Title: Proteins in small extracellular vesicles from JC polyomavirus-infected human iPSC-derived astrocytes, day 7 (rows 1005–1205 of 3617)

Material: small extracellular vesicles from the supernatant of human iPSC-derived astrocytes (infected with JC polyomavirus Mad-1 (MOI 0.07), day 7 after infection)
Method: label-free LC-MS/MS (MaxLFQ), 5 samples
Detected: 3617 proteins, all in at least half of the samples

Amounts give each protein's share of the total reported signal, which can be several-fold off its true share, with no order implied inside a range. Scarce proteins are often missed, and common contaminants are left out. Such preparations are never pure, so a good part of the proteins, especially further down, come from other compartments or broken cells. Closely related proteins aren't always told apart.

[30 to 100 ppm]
{"symbol": "ABCB6", "name": "ATP-binding cassette sub-family B member 6", "annotated in": "cell membrane and mitochondrion"}
{"symbol": "ABCE1", "name": "ATP-binding cassette sub-family E member 1", "annotated in": "cytoplasm and mitochondrion"}
{"symbol": "ACSL4", "name": "Long-chain-fatty-acid--CoA ligase 4", "annotated in": "mitochondrion and peroxisome"}
{"symbol": "ADAM17", "name": "Disintegrin and metalloproteinase domain-containing protein 17", "annotated in": "cell membrane"}
{"symbol": "ADAMTS16", "name": "A disintegrin and metalloproteinase with thrombospondin motifs 16", "annotated in": "secreted and extracellular space"}
{"symbol": "ADD1", "name": "Alpha-adducin", "annotated in": "cytoplasm and cytoskeleton"}
{"symbol": "ADD3", "name": "Gamma-adducin", "annotated in": "cytoplasm and cytoskeleton"}
{"symbol": "AHCYL1", "name": "S-adenosylhomocysteine hydrolase-like protein 1", "annotated in": "endoplasmic reticulum and cytoplasm"}
{"symbol": "AIMP1", "name": "Aminoacyl tRNA synthase complex-interacting multifunctional protein 1", "annotated in": "nucleus and cytoplasm"}
{"symbol": "ALDH16A1", "name": "Aldehyde dehydrogenase family 16 member A1", "annotated in": ""}
{"symbol": "ALDOC", "name": "Fructose-bisphosphate aldolase C", "annotated in": ""}
{"symbol": "ANKFY1", "name": "Rabankyrin-5", "annotated in": "cytoplasm and endosome membrane"}
{"symbol": "ANTXR2", "name": "Anthrax toxin receptor 2", "annotated in": "cell membrane and endoplasmic reticulum"}
{"symbol": "APEX1", "name": "DNA repair nuclease/redox regulator APEX1", "annotated in": "nucleus and nucleolus"}
{"symbol": "APP", "name": "Amyloid-beta precursor protein", "annotated in": "cell membrane and membrane"}
{"symbol": "ASNS", "name": "Asparagine synthetase [glutamine-hydrolyzing]", "annotated in": ""}
{"symbol": "ATOX1", "name": "Copper transport protein ATOX1", "annotated in": ""}
{"symbol": "ATP1B1", "name": "Sodium/potassium-transporting ATPase subunit beta-1", "annotated in": "cell membrane and apical cell membrane"}
{"symbol": "BHMT", "name": "Betaine--homocysteine S-methyltransferase 1", "annotated in": "cytoplasm and cytosol"}
{"symbol": "BIN1", "name": "Myc box-dependent-interacting protein 1", "annotated in": "nucleus and cytoplasm"}
{"symbol": "BLVRA", "name": "Biliverdin reductase A", "annotated in": "cytoplasm and cytosol"}
{"symbol": "CALB2", "name": "Calretinin", "annotated in": "synapse and cell projection"}
{"symbol": "CALD1", "name": "Caldesmon 1", "annotated in": ""}
{"symbol": "CAPNS1", "name": "Calpain small subunit 1", "annotated in": "cytoplasm and cell membrane"}
{"symbol": "CAPRIN1", "name": "Caprin-1", "annotated in": "cytoplasm and cytoplasmic ribonucleoprotein granule"}
{"symbol": "CBS", "name": "Cystathionine beta-synthase", "annotated in": "cytoplasm and nucleus"}
{"symbol": "CBX5", "name": "Chromobox protein homolog 5", "annotated in": "nucleus and chromosome"}
{"symbol": "CD34", "name": "Hematopoietic progenitor cell antigen CD34", "annotated in": "membrane"}
{"symbol": "CDC42BPB", "name": "Serine/threonine-protein kinase MRCK beta", "annotated in": "cytoplasm and cell membrane"}
{"symbol": "CDH11", "name": "Cadherin-11", "annotated in": "cell membrane"}
{"symbol": "CEMIP", "name": "Cell migration-inducing and hyaluronan-binding protein", "annotated in": "nucleus and cytoplasm"}
{"symbol": "CHMP1B", "name": "Charged multivesicular body protein 1b", "annotated in": "cytoplasm and cytosol"}
{"symbol": "CHMP5", "name": "Charged multivesicular body protein 5", "annotated in": "cytoplasm and cytosol"}
{"symbol": "CLNS1A", "name": "Methylosome subunit pICln", "annotated in": "cytoplasm and cytosol"}
{"symbol": "COPB2", "name": "Coatomer subunit beta'", "annotated in": "cytoplasm and cytosol"}
{"symbol": "COPS4", "name": "COP9 signalosome complex subunit 4", "annotated in": "cytoplasm and nucleus"}
{"symbol": "CRK", "name": "Adapter molecule crk", "annotated in": "cytoplasm and cell membrane"}
{"symbol": "CRKL", "name": "Crk-like protein", "annotated in": ""}
{"symbol": "CRYZ", "name": "Quinone oxidoreductase", "annotated in": "cytoplasm"}
{"symbol": "CSTB", "name": "Cystatin-B", "annotated in": "cytoplasm and nucleus"}
{"symbol": "CTNNA2", "name": "Catenin alpha-2", "annotated in": "cell membrane and cytoplasm"}
{"symbol": "CTPS1", "name": "CTP synthase 1", "annotated in": "cytoplasm and cytosol"}
{"symbol": "DCBLD2", "name": "Discoidin, CUB and LCCL domain-containing protein 2", "annotated in": "membrane"}
{"symbol": "DCTN3", "name": "Dynactin subunit 3", "annotated in": "cytoplasm and cytoskeleton"}
{"symbol": "DDOST", "name": "Dolichyl-diphosphooligosaccharide--protein glycosyltransferase 48 kDa subunit", "annotated in": "endoplasmic reticulum"}
{"symbol": "DDX19A", "name": "ATP-dependent RNA helicase DDX19A", "annotated in": "cytoplasm and nucleus"}
{"symbol": "DDX5", "name": "Probable ATP-dependent RNA helicase DDX5", "annotated in": "nucleus and nucleolus"}
{"symbol": "DNAJB1", "name": "DnaJ homolog subfamily B member 1", "annotated in": "cytoplasm and nucleus"}
{"symbol": "DTYMK", "name": "Thymidylate kinase", "annotated in": ""}
{"symbol": "ECHS1", "name": "Enoyl-CoA hydratase, mitochondrial", "annotated in": "mitochondrion"}
{"symbol": "EDC4", "name": "Enhancer of mRNA-decapping protein 4", "annotated in": "cytoplasm and p-body"}
{"symbol": "EIF1AY", "name": "Eukaryotic translation initiation factor 1A, Y-chromosomal", "annotated in": "cytoplasm"}
{"symbol": "EIF2AK2", "name": "Interferon-induced, double-stranded RNA-activated protein kinase", "annotated in": "cytoplasm and nucleus"}
{"symbol": "EIF3J", "name": "Eukaryotic translation initiation factor 3 subunit J", "annotated in": "cytoplasm"}
{"symbol": "EIF4G2", "name": "Eukaryotic translation initiation factor 4 gamma 2", "annotated in": ""}
{"symbol": "ELOB", "name": "Elongin-B", "annotated in": "nucleus"}
{"symbol": "ELOC", "name": "Elongin-C", "annotated in": "nucleus"}
{"symbol": "EPB41L1", "name": "Band 4.1-like protein 1", "annotated in": "cytoplasm and cytoskeleton"}
{"symbol": "EPB41L5", "name": "Band 4.1-like protein 5", "annotated in": "cytoplasm and cell junction"}
{"symbol": "EPHB3", "name": "Ephrin type-B receptor 3", "annotated in": "cell membrane and cell projection"}
{"symbol": "ERC1", "name": "ELKS/Rab6-interacting/CAST family member 1", "annotated in": "cytoplasm and cytoskeleton"}
{"symbol": "FARSB", "name": "Phenylalanine--tRNA ligase beta subunit", "annotated in": "cytoplasm"}
{"symbol": "FAS", "name": "Tumor necrosis factor receptor superfamily member 6", "annotated in": "cell membrane and membrane raft"}
{"symbol": "FBL", "name": "rRNA 2'-O-methyltransferase fibrillarin", "annotated in": "nucleus and nucleolus"}
{"symbol": "FBLIM1", "name": "Filamin-binding LIM protein 1", "annotated in": "cell junction and focal adhesion"}
{"symbol": "FDPS", "name": "Farnesyl pyrophosphate synthase", "annotated in": "cytoplasm"}
{"symbol": "FEN1", "name": "Flap endonuclease 1", "annotated in": "nucleus and nucleolus"}
{"symbol": "FH", "name": "Fumarate hydratase, mitochondrial", "annotated in": "mitochondrion and cytoplasm"}
{"symbol": "FIBCD1", "name": "Fibrinogen C domain-containing protein 1", "annotated in": "membrane"}
{"symbol": "FKBP4", "name": "Peptidyl-prolyl cis-trans isomerase FKBP4", "annotated in": "cytoplasm and cytosol"}
{"symbol": "FMNL3", "name": "Formin-like protein 3", "annotated in": "cytoplasm and cell membrane"}
{"symbol": "FUBP1", "name": "Far upstream element-binding protein 1", "annotated in": "nucleus"}
{"symbol": "FZD7", "name": "Frizzled-7", "annotated in": "cell membrane and endosome membrane"}
{"symbol": "GALK1", "name": "Galactokinase", "annotated in": ""}
{"symbol": "GCN1", "name": "Stalled ribosome sensor GCN1", "annotated in": "cytoplasm"}
{"symbol": "GIPC1", "name": "PDZ domain-containing protein GIPC1", "annotated in": "cytoplasm and membrane"}
{"symbol": "GLUL", "name": "Glutamine synthetase", "annotated in": "cytoplasm and cytosol"}
{"symbol": "GPX1", "name": "Glutathione peroxidase 1", "annotated in": "cytoplasm and mitochondrion"}
{"symbol": "GRB2", "name": "Growth factor receptor-bound protein 2", "annotated in": "nucleus and cytoplasm"}
{"symbol": "GSPT1", "name": "Eukaryotic peptide chain release factor GTP-binding subunit ERF3A", "annotated in": ""}
{"symbol": "GSS", "name": "Glutathione synthetase", "annotated in": ""}
{"symbol": "H1-5", "name": "Histone H1.5", "annotated in": "nucleus and chromosome"}
{"symbol": "H2AC6/H2AC25/H2AC4", "name": "Histone H2A type 1-C", "annotated in": "nucleus and chromosome"}
{"symbol": "HGS", "name": "Hepatocyte growth factor-regulated tyrosine kinase substrate", "annotated in": "cytoplasm and early endosome membrane"}
{"symbol": "HNRNPF", "name": "Heterogeneous nuclear ribonucleoprotein F", "annotated in": "nucleus and nucleoplasm"}
{"symbol": "HP1BP3", "name": "Heterochromatin protein 1-binding protein 3", "annotated in": "nucleus and chromosome"}
{"symbol": "HSPA12A", "name": "Heat shock 70 kDa protein 12A", "annotated in": "cytoplasm and nucleus"}
{"symbol": "IDH2", "name": "Isocitrate dehydrogenase [NADP], mitochondrial", "annotated in": "mitochondrion"}
{"symbol": "IGF2BP1", "name": "Insulin-like growth factor 2 mRNA-binding protein 1", "annotated in": "nucleus and cytoplasm"}
{"symbol": "IGF2BP2", "name": "Insulin-like growth factor 2 mRNA-binding protein 2", "annotated in": "nucleus and cytoplasm"}
{"symbol": "IGFBP2", "name": "Insulin-like growth factor-binding protein 2", "annotated in": "secreted"}
{"symbol": "IGFBP7", "name": "Insulin-like growth factor-binding protein 7", "annotated in": "secreted"}
{"symbol": "IL1RAP", "name": "Interleukin-1 receptor accessory protein", "annotated in": "cell membrane and secreted"}
{"symbol": "ITPA", "name": "Inosine triphosphate pyrophosphatase", "annotated in": "cytoplasm"}
{"symbol": "KARS1", "name": "Lysine--tRNA ligase", "annotated in": "cytoplasm and cytosol"}
{"symbol": "KCTD12", "name": "BTB/POZ domain-containing protein KCTD12", "annotated in": "presynaptic cell membrane and postsynaptic cell membrane"}
{"symbol": "KHSRP", "name": "Far upstream element-binding protein 2", "annotated in": "nucleus and cytoplasm"}
{"symbol": "KIF13B", "name": "Kinesin-like protein KIF13B", "annotated in": "cytoplasm and cytoskeleton"}
{"symbol": "KPNA2", "name": "Importin subunit alpha-1", "annotated in": "cytoplasm and nucleus"}
{"symbol": "LAMTOR2", "name": "Ragulator complex protein LAMTOR2", "annotated in": "late endosome membrane and lysosome"}
{"symbol": "LMAN1", "name": "Protein ERGIC-53", "annotated in": "endoplasmic reticulum and Golgi"}
{"symbol": "LRATD2", "name": "Protein LRATD2", "annotated in": ""}
{"symbol": "LRRC57", "name": "Leucine-rich repeat-containing protein 57", "annotated in": "membrane"}
{"symbol": "LTA4H", "name": "Leukotriene A-4 hydrolase", "annotated in": "cytoplasm"}
{"symbol": "MANF", "name": "Mesencephalic astrocyte-derived neurotrophic factor", "annotated in": "secreted and endoplasmic reticulum"}
{"symbol": "MAT2A", "name": "S-adenosylmethionine synthase isoform type-2", "annotated in": ""}
{"symbol": "MEAK7", "name": "MTOR-associated protein MEAK7", "annotated in": "membrane and cytoplasm"}
{"symbol": "MICALL1", "name": "MICAL-like protein 1", "annotated in": "recycling endosome membrane and late endosome membrane"}
{"symbol": "MPDZ", "name": "Multiple PDZ domain protein", "annotated in": "cell membrane and apical cell membrane"}
{"symbol": "MPP2", "name": "MAGUK p55 subfamily member 2", "annotated in": "cytoplasm and cytoskeleton"}
{"symbol": "MVD", "name": "Diphosphomevalonate decarboxylase", "annotated in": "cytoplasm"}
{"symbol": "MYDGF", "name": "Myeloid-derived growth factor", "annotated in": "secreted and endoplasmic reticulum"}
{"symbol": "MYO6", "name": "Unconventional myosin-VI", "annotated in": "Golgi and nucleus"}
{"symbol": "NAA10", "name": "N-alpha-acetyltransferase 10", "annotated in": "cytoplasm and nucleus"}
{"symbol": "NAGK", "name": "N-acetyl-D-glucosamine kinase", "annotated in": ""}
{"symbol": "NEDD4L", "name": "E3 ubiquitin-protein ligase NEDD4-like", "annotated in": "cytoplasm and Golgi"}
{"symbol": "NID1", "name": "Nidogen-1", "annotated in": "secreted and extracellular space"}
{"symbol": "NIT2", "name": "Omega-amidase NIT2", "annotated in": "cytoplasm"}
{"symbol": "NME1", "name": "Nucleoside diphosphate kinase A", "annotated in": "cytoplasm and nucleus"}
{"symbol": "NOP56", "name": "Nucleolar protein 56", "annotated in": "nucleus and nucleolus"}
{"symbol": "NSFL1C", "name": "NSFL1 cofactor p47", "annotated in": "nucleus and Golgi"}
{"symbol": "NTRK2", "name": "BDNF/NT-3 growth factors receptor", "annotated in": "cell membrane and endosome membrane"}
{"symbol": "OSBP", "name": "Oxysterol-binding protein 1", "annotated in": "cytoplasm and cytosol"}
{"symbol": "OSTF1", "name": "Osteoclast-stimulating factor 1", "annotated in": "cytoplasm"}
{"symbol": "OXSR1", "name": "Serine/threonine-protein kinase OSR1", "annotated in": "cytoplasm"}
{"symbol": "PACS1", "name": "Phosphofurin acidic cluster sorting protein 1", "annotated in": "Golgi"}
{"symbol": "PAFAH1B1", "name": "Platelet-activating factor acetylhydrolase IB subunit beta", "annotated in": "cytoplasm and cytoskeleton"}
{"symbol": "PARP4", "name": "Protein mono-ADP-ribosyltransferase PARP4", "annotated in": "cytoplasm and nucleus"}
{"symbol": "PCDH1", "name": "Protocadherin-1", "annotated in": "cell junction and cell membrane"}
{"symbol": "PDE1C", "name": "Dual specificity calcium/calmodulin-dependent 3',5'-cyclic nucleotide phosphodiesterase 1C", "annotated in": "lysosome"}
{"symbol": "PFDN5", "name": "Prefoldin subunit 5", "annotated in": "nucleus and cytoplasm"}
{"symbol": "PIP4K2A", "name": "Phosphatidylinositol 5-phosphate 4-kinase type-2 alpha", "annotated in": "cell membrane and nucleus"}
{"symbol": "PPAT", "name": "Amidophosphoribosyltransferase", "annotated in": ""}
{"symbol": "PPFIA1", "name": "Liprin-alpha-1", "annotated in": "cytoplasm and cell cortex"}
{"symbol": "PPFIBP1", "name": "Liprin-beta-1", "annotated in": "cytoplasm and cell cortex"}
{"symbol": "PPME1", "name": "Protein phosphatase methylesterase 1", "annotated in": ""}
{"symbol": "PPP1CB", "name": "Serine/threonine-protein phosphatase PP1-beta catalytic subunit", "annotated in": "cytoplasm and nucleus"}
{"symbol": "PPP1R7", "name": "Protein phosphatase 1 regulatory subunit 7", "annotated in": "nucleus"}
{"symbol": "PRDX4", "name": "Peroxiredoxin-4", "annotated in": "cytoplasm and endoplasmic reticulum"}
{"symbol": "PRKAA1", "name": "5'-AMP-activated protein kinase catalytic subunit alpha-1", "annotated in": "cytoplasm and nucleus"}
{"symbol": "PRKAR1A", "name": "cAMP-dependent protein kinase type I-alpha regulatory subunit", "annotated in": "cell membrane"}
{"symbol": "PRPF19", "name": "Pre-mRNA-processing factor 19", "annotated in": "nucleus and nucleoplasm"}
{"symbol": "PSMA3", "name": "Proteasome subunit alpha type-3", "annotated in": "cytoplasm and nucleus"}
{"symbol": "PSMB2", "name": "Proteasome subunit beta type-2", "annotated in": "cytoplasm and nucleus"}
{"symbol": "PSMB4", "name": "Proteasome subunit beta type-4", "annotated in": "cytoplasm and nucleus"}
{"symbol": "PSMB7", "name": "Proteasome subunit beta type-7", "annotated in": "cytoplasm and nucleus"}
{"symbol": "PSMD10", "name": "26S proteasome non-ATPase regulatory subunit 10", "annotated in": "cytoplasm and nucleus"}
{"symbol": "PSPH", "name": "Phosphoserine phosphatase", "annotated in": "cytoplasm and cytosol"}
{"symbol": "PTPRA", "name": "Receptor-type tyrosine-protein phosphatase alpha", "annotated in": "cell membrane and cell junction"}
{"symbol": "PTPRG", "name": "Receptor-type tyrosine-protein phosphatase gamma", "annotated in": "membrane"}
{"symbol": "RAB35", "name": "Ras-related protein Rab-35", "annotated in": "cell membrane and membrane"}
{"symbol": "RBBP7", "name": "Histone-binding protein RBBP7", "annotated in": "nucleus"}
{"symbol": "RBP1", "name": "Retinol-binding protein 1", "annotated in": "cytoplasm and lipid droplet"}
{"symbol": "RCN2", "name": "Reticulocalbin-2", "annotated in": "endoplasmic reticulum"}
{"symbol": "RHOB", "name": "Rho-related GTP-binding protein RhoB", "annotated in": "late endosome membrane and cell membrane"}
{"symbol": "RO60", "name": "RNA-binding protein RO60", "annotated in": "cytoplasm"}
{"symbol": "RPL22L1", "name": "Ribosomal protein eL22-like", "annotated in": ""}
{"symbol": "RPL29", "name": "Large ribosomal subunit protein eL29", "annotated in": "cytoplasm"}
{"symbol": "RRBP1", "name": "Ribosome-binding protein 1", "annotated in": "endoplasmic reticulum"}
{"symbol": "SEC14L2", "name": "SEC14-like protein 2", "annotated in": "cytoplasm and nucleus"}
{"symbol": "SEC23A", "name": "Protein transport protein Sec23A", "annotated in": "cytoplasmic vesicle and copii-coated vesicle membrane"}
{"symbol": "SEC62", "name": "Translocation protein SEC62", "annotated in": "endoplasmic reticulum"}
{"symbol": "SEPTIN5", "name": "Septin-5", "annotated in": "cytoplasm and cytoskeleton"}
{"symbol": "SERBP1", "name": "SERPINE1 mRNA-binding protein 1", "annotated in": "cytoplasm and nucleus"}
{"symbol": "SF3B2", "name": "Splicing factor 3B subunit 2", "annotated in": "nucleus"}
{"symbol": "SH3GLB1", "name": "Endophilin-B1", "annotated in": "cytoplasm and Golgi"}
{"symbol": "SKP1", "name": "S-phase kinase-associated protein 1", "annotated in": ""}
{"symbol": "SLC20A2", "name": "Sodium-dependent phosphate transporter 2", "annotated in": "cell membrane and apical cell membrane"}
{"symbol": "SLC44A1", "name": "Choline transporter-like protein 1", "annotated in": "cell membrane and mitochondrion"}
{"symbol": "SLC44A2", "name": "Choline transporter-like protein 2", "annotated in": "cell membrane and mitochondrion"}
{"symbol": "SNRPB/SNRPN", "name": "Small nuclear ribonucleoprotein-associated proteins B and B'", "annotated in": "cytoplasm and cytosol"}
{"symbol": "SNX18", "name": "Sorting nexin-18", "annotated in": "endomembrane system and endosome membrane"}
{"symbol": "SNX2", "name": "Sorting nexin-2", "annotated in": "early endosome membrane and cell projection"}
{"symbol": "SQSTM1", "name": "Sequestosome-1", "annotated in": "cytoplasmic vesicle and autophagosome"}
{"symbol": "SRP68", "name": "Signal recognition particle subunit SRP68", "annotated in": "cytoplasm and nucleus"}
{"symbol": "SRP72", "name": "Signal recognition particle subunit SRP72", "annotated in": "cytoplasm and endoplasmic reticulum"}
{"symbol": "SRSF10", "name": "Serine/arginine-rich splicing factor 10", "annotated in": "nucleus and cytoplasm"}
{"symbol": "SRSF2", "name": "Serine/arginine-rich splicing factor 2", "annotated in": "nucleus and nucleoplasm"}
{"symbol": "SRSF9", "name": "Serine/arginine-rich splicing factor 9", "annotated in": "nucleus"}
{"symbol": "STAT3", "name": "Signal transducer and activator of transcription 3", "annotated in": "cytoplasm and nucleus"}
{"symbol": "SUPT16H", "name": "FACT complex subunit SPT16", "annotated in": "nucleus and chromosome"}
{"symbol": "SWAP70", "name": "Switch-associated protein 70", "annotated in": "cytoplasm and cell membrane"}
{"symbol": "TECR", "name": "Very-long-chain enoyl-CoA reductase", "annotated in": "endoplasmic reticulum"}
{"symbol": "TEX2", "name": "Testis-expressed protein 2", "annotated in": "endoplasmic reticulum and nucleus"}
{"symbol": "TJP2", "name": "Tight junction protein 2", "annotated in": "cell junction and adherens junction"}
{"symbol": "TMEM132A", "name": "Transmembrane protein 132A", "annotated in": "Golgi and endoplasmic reticulum"}
{"symbol": "TNFRSF10B", "name": "Tumor necrosis factor receptor superfamily member 10B", "annotated in": "membrane"}
{"symbol": "TOM1L1", "name": "TOM1-like protein 1", "annotated in": "Golgi and endosome membrane"}
{"symbol": "TRIM2", "name": "Tripartite motif-containing protein 2", "annotated in": "cytoplasm"}
{"symbol": "TUBB2A", "name": "Tubulin beta-2A chain", "annotated in": "cytoplasm and cytoskeleton"}
{"symbol": "TWF1", "name": "Twinfilin-1", "annotated in": "cytoplasm and cytoskeleton"}
{"symbol": "TXNL1", "name": "Thioredoxin-like protein 1", "annotated in": "cytoplasm and nucleus"}
{"symbol": "U2AF1", "name": "Splicing factor U2AF 35 kDa subunit", "annotated in": "nucleus"}
{"symbol": "U2AF2", "name": "Splicing factor U2AF 65 kDa subunit", "annotated in": "nucleus"}
{"symbol": "UBA6", "name": "Ubiquitin-like modifier-activating enzyme 6", "annotated in": ""}
{"symbol": "UBE2D3", "name": "Ubiquitin-conjugating enzyme E2 D3", "annotated in": "cell membrane and endosome membrane"}
{"symbol": "UBE2M", "name": "NEDD8-conjugating enzyme Ubc12", "annotated in": ""}
{"symbol": "UGGT1", "name": "UDP-glucose:glycoprotein glucosyltransferase 1", "annotated in": "endoplasmic reticulum"}
{"symbol": "UPF1", "name": "Regulator of nonsense transcripts 1", "annotated in": "cytoplasm and p-body"}
{"symbol": "VAPB", "name": "Vesicle-associated membrane protein-associated protein B/C", "annotated in": "endoplasmic reticulum"}
{"symbol": "VDAC2", "name": "Non-selective voltage-gated ion channel VDAC2", "annotated in": "mitochondrion and membrane"}